**Homo sapiens C4orf3 – chromosome 4 open reading frame 3**

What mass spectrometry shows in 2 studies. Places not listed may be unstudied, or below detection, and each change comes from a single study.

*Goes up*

proliferative early-passage human IMR90 lung fibroblasts; Inflachromene (5 days) vs untreated: 2.6× (n=3)

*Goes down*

human NCI-H1944 lung adenocarcinoma cells; IFN-γ (48 h) vs no IFN-γ, both with negative control siRNA: 1.7× (n=3)
human NCI-H1944 lung adenocarcinoma cells; IFN-γ (48 h) vs no IFN-γ, both with PTP4A1 siRNA: 1.5× (n=3)